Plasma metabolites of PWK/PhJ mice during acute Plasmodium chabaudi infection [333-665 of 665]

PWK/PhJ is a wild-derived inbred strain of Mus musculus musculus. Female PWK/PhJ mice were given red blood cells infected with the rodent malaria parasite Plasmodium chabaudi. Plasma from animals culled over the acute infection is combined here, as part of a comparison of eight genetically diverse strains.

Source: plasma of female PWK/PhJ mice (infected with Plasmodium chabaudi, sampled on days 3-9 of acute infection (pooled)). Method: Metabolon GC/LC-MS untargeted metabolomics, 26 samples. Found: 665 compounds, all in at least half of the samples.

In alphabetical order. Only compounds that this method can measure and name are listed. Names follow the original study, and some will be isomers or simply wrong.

* HexCer 18:1;O2/18:0
* HexCer 18:1;O2/24:1 (tentative)
* HexCer 38:1;O2 (tentative)
* HexCer 41:2;O2 (tentative)
* Hippuric acid
* Histamine
* Histidine
* Homoarginine
* Homocitrulline
* Homostachydrine (tentative)
* Homovanillic acid sulfate
* Hydantoin-5-propionic acid
* Hydroquinone sulfate
* Hydroxyasparagine (tentative)
* Hypotaurine
* Imidazoleacetic acid
* Imidazolelactic acid
* Imidazolepropionic acid
* Iminodiacetic acid
* Indole-3-carboxaldehyde
* Indole-3-carboxylic acid
* Indoleacetic acid
* Indoleacetylcarnitine (tentative)
* Indoleacetylglycine
* Indoleacrylic acid
* Indolelactic acid
* Indolepropionic acid
* Indoxyl sulfate
* Inosine
* Isocaproylglycine
* Isocitric lactone
* Isoleucine
* Isovaleric acid
* Isovalerylglycine
* Itaconic acid
* Kynurenic acid
* Kynurenine
* LacCer 18:1;O2/16:0
* Lactic acid
* Leucine
* Linoleic acid
* Linoleoyl ethanolamide
* LPC 16:0
* LPC 16:0 (tentative)
* LPC 16:1 (tentative)
* LPC 18:0
* LPC 18:1
* LPC 18:2
* LPC 18:3 (tentative)
* LPC 20:4 (tentative)
* LPC 24:0
* LPC P-16:0 (tentative)
* LPE 16:0
* LPE 18:0
* LPE 18:0 (tentative)
* LPE 18:1
* LPE 18:2 (tentative)
* LPE 20:4 (tentative)
* LPE P-16:0 (tentative)
* LPE P-18:0 (tentative)
* LPE P-18:1 (tentative)
* LPG 16:0 (tentative)
* LPG 18:2 (tentative)
* LPI 16:0
* LPI 18:0
* LPI 18:2 (tentative)
* LPI 20:4 (tentative)
* Lysine
* Malic acid
* Malonic acid
* Mannitol or Sorbitol
* Mannose
* Methionine
* Methionine sulfoxide
* Methyl glucopyranoside
* Methyl indole-3-acetate
* Methylmalonic acid
* Methylsuccinic acid
* MG 16:0
* MG 16:1 (tentative)
* MG 18:1
* MG 18:2
* MG 18:3
* MG 20:2
* MG 20:2 (tentative)
* MG 20:3
* MG 20:4
* MG 22:6
* myo-Inositol
* Myristic acid
* N,N,N-Trimethyl-5-aminovaleric acid
* N,N,N-Trimethyl-alanylproline betaine
* N-Acetyl-1-methylhistidine (tentative)
* N-Acetyl-2-aminooctanoic acid (tentative)
* N-Acetyl-3-methylhistidine (tentative)
* N-Acetyl-beta-alanine
* N-Acetylalanine
* N-Acetylasparagine
* N-Acetylaspartic acid
* N-Acetylaspartylglutamic acid
* N-Acetylcitrulline
* N-Acetylglucosamine or N-Acetylgalactosamine
* N-Acetylglutamic acid
* N-Acetylglutamine
* N-Acetylglycine
* N-Acetylhistidine
* N-Acetylhomocitrulline
* N-Acetylisoleucine
* N-Acetylisoputreanine (tentative)
* N-Acetylkynurenine
* N-Acetylleucine
* N-Acetylmethionine
* N-Acetylneuraminic acid
* N-Acetylphenylalanine
* N-Acetylputrescine
* N-Acetylserine
* N-Acetyltaurine
* N-Acetylthreonine
* N-Acetyltryptophan
* N-Acetyltyrosine
* N-Acetylvaline
* N-delta-Acetylornithine
* N-Formylanthranilic acid
* N-Formylmethionine
* N-Glycolylneuraminic acid
* N-Linoleoyltaurine (tentative)
* N-Methylproline
* N-Monomethylarginine
* N-Octanoylglycine
* N-Oleoyltaurine
* N-Palmitoyltaurine
* N-Stearoyltaurine
* N1-Acetylspermidine
* N1-Methyl-2-pyridone-5-carboxamide
* N2,N2-Dimethylguanosine
* N2,N5-Diacetylornithine
* N2,N6-Diacetyllysine
* N4-Acetylcytidine
* N6,N6,N6-Trimethyllysine
* N6,N6-Dimethyllysine
* N6-Acetyllysine
* N6-Carbamoylthreonyladenosine
* N6-Methyllysine
* N6-Succinyladenosine
* Nicotinamide
* Nicotinamide N-oxide
* Nicotinamide riboside
* Nonadecanedioic acid
* Nonadecanoic acid
* O-Sulfotyrosine
* Octadecadienedioic acid (tentative)
* Octadecanedioic acid
* Octadecenedioic acid (tentative)
* Oleic acid or Vaccenic acid
* Oleoyl ethanolamide
* Ophthalmic acid
* Ornithine
* Orotic acid
* Orotidine
* p-Cresol glucuronide (tentative)
* p-Cresol sulfate
* Palmitic acid
* Palmitoleic acid
* Palmitoyl ethanolamide
* Pantothenic acid
* PC 14:0/16:0
* PC 14:0/20:4 (tentative)
* PC 16:0/16:0
* PC 16:0/16:1 (tentative)
* PC 16:0/18:0
* PC 16:0/18:1
* PC 16:0/18:2
* PC 16:0/18:3 (tentative)
* PC 16:0/20:4
* PC 16:0/22:6
* PC 16:1/18:2 (tentative)
* PC 16:1/18:3 (tentative)
* PC 18:0/18:1
* PC 18:0/18:2 (tentative)
* PC 18:0/20:4
* PC 18:0/22:6
* PC 18:1/22:6 (tentative)
* PC 18:2/18:2
* PC 18:2/18:3 (tentative)
* PC 18:2/20:4 (tentative)
* PC P-16:0/16:0 (tentative)
* PC P-16:0/18:1 (tentative)
* PC P-16:0/18:2 (tentative)
* PC P-16:0/20:4 (tentative)
* PE 16:0/16:0 (tentative)
* PE 16:0/18:1
* PE 16:0/18:2
* PE 16:0/20:4 (tentative)
* PE 16:0/22:6 (tentative)
* PE 18:0/18:1
* PE 18:0/18:2 (tentative)
* PE 18:0/20:4
* PE 18:0/22:6 (tentative)
* PE 18:1/18:2 (tentative)
* PE 18:1/20:4 (tentative)
* PE 18:1/22:6 (tentative)
* PE 18:2/18:2 (tentative)
* PE 18:2/20:4 (tentative)
* PE P-16:0/18:1 (tentative)
* PE P-16:0/20:4 (tentative)
* PE P-18:0/18:2 (tentative)
* PE P-18:0/20:4 (tentative)
* Pentadecanoic acid
* Phenol glucuronide
* Phenol sulfate
* Phenylacetic acid
* Phenylacetylcarnitine
* Phenylacetylglutamine
* Phenylacetylglycine
* Phenylalanine
* Phenyllactic acid
* Phenylpropionylglycine
* Phenylpyruvic acid
* Phosphate
* Phosphocholine
* Phosphoethanolamine
* PI 16:0/18:1 (tentative)
* PI 16:0/18:2
* PI 16:0/20:4 (tentative)
* PI 18:0/18:2
* PI 18:0/20:4
* PI 18:1/20:4 (tentative)
* Picolinic acid
* Pimelic acid
* Pipecolic acid
* Pro-Hyp-Pro
* Proline
* Pseudouridine
* Putrescine
* Pyridoxal
* Pyridoxamine
* Pyroglutamic acid
* Pyroglutamine (tentative)
* Pyruvic acid
* Quinic acid
* Quinolinic acid
* Retinal
* Retinol
* Ribitol
* Riboflavin
* Ribonic acid
* Ribulonic acid or Xylulonic acid (tentative)
* S-Adenosylhomocysteine
* S-Methylcysteine
* S-Methylglutathione
* S-Sulfocysteine
* Salicylic acid
* Salicyluric acid
* Sarcosine
* Sebacic acid
* Serine
* Serotonin
* SM 18:0;O2/14:0 (tentative)
* SM 18:0;O2/16:0 (tentative)
* SM 18:0;O2/22:0 (tentative)
* SM 18:1;O2/16:0;O (tentative)
* SM 18:1;O2/18:0
* SM 18:1;O2/20:2 or SM 18:2;O2/20:1 or SM 16:1;O2/22:2 (tentative)
* SM 18:1;O2/22:0 (tentative)
* SM 18:1;O2/23:0 (tentative)
* SM 18:1;O2/24:0
* SM 18:2;O2/18:1 (tentative)
* SM 18:2;O2/23:1 (tentative)
* SM 18:2;O2/24:2 (tentative)
* SM 31:1;O2 (tentative)
* SM 32:1;O2 (tentative)
* SM 32:2;O2 (tentative)
* SM 33:1;O2 (tentative)
* SM 34:1;O2
* SM 34:2;O2 (tentative)
* SM 35:1;O2
* SM 36:0;O2 (tentative)
* SM 36:2;O2
* SM 37:1;O2 (tentative)
* SM 38:0;O2 (tentative)
* SM 38:1;O2 (tentative)
* SM 38:2;O2 (tentative)
* SM 39:1;O2 (tentative)
* SM 39:2;O2 (tentative)
* SM 40:2;O2 (tentative)
* SM 40:3;O2 (tentative)
* SM 41:2;O2 (tentative)
* SM 42:2;O2 (tentative)
* SM 42:3;O2 (tentative)
* SM 43:1;O2 (tentative)
* Spermidine
* Sphingadienine
* Sphinganine
* Sphinganine 1-phosphate
* Sphingosine
* Sphingosine 1-phosphate
* Stachydrine
* Stearic acid
* Stearidonic acid
* Stearoyl ethanolamide
* Suberic acid
* Succinic acid
* Sulfate (tentative)
* Taurine
* Taurohyodeoxycholic acid
* Tetradecadienedioic acid (tentative)
* Tetradecanedioic acid
* Thiamine
* Thioproline
* Threonic acid
* Threonine
* Thymidine
* Thymine
* Thyroxine
* Tiglylcarnitine
* Tiglylglycine
* trans-2-Hexenoylglycine
* trans-4-Hydroxyproline
* Trigonelline
* Trimethylamine N-oxide
* Tryptophan
* Tyrosine
* Undecanedioic acid
* Uracil
* Urea
* Uric acid
* Uridine
* Ursocholic acid
* Valerylglycine
* Valine
* Xanthosine
* Xanthurenic acid
* Xylose